## epn-1, ENTH domain-containing protein in Caenorhabditis elegans

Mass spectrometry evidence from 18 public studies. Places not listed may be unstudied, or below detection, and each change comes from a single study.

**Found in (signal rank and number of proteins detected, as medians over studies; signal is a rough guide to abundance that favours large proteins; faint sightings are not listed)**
* embryo [no. 790 of 1900 (1 study)]
* whole animal [no. 1400 of 4300 (3 studies, 1300 to 1500)]
* whole organism [no. 1500 of 4100 (6 studies, 1500 to 2300)]
* dauer larva [no. 1400 of 3100 (1 study)]
* whole body [no. 2200 of 5100 (4 studies, 1800 to 2800)]
* young adult [no. 2200 of 5200 (2 studies, 1600 to 2800)]
* larva [no. 1900 of 3300 (1 study)]

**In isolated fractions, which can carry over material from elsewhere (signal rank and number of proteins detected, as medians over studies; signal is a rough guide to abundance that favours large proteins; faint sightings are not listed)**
* whole-animal lysate, soluble fraction [no. 760 of 4000 (1 study)]

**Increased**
* day 5 vs day 1 of adulthood, wild type — whole adult C. elegans worms — 1.9x (n=4)
* cisplatin (300 ug/ml, 6 h) vs untreated — 1-day-old adult Caenorhabditis elegans wild-type worms — 1.3x (n=4)

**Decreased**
* L3 larvae (exiting dauer) vs dauer larvae — whole daf-2(e1370) mutant Caenorhabditis elegans larvae — 1.9x (n=3)
* added Hsp16.2 vs no added chaperone — insoluble fraction of lysate from non-synchronized hsp-17 deletion Caenorhabditis elegans heated at 37 °C — quantified only in lysate alone (n=4)
* added Sip1 vs no added chaperone — insoluble fraction of lysate from non-synchronized hsp-17 deletion Caenorhabditis elegans heated at 37 °C — quantified only in lysate alone (n=4)

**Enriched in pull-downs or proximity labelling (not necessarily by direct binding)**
* Hsp16.2 pull-down vs pre-immune serum control, at 37 °C — antiserum co-immunoprecipitations from lysate of mixed-stage Caenorhabditis elegans worms — 3.6x (n=3)

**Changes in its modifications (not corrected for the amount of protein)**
* K154 ubiquitination (diGly remnant on lysine) (Q9BI72): rpn-6 RNAi vs empty-vector RNAi — whole day-5 adult Caenorhabditis elegans worms — 3.1x lower (n=3)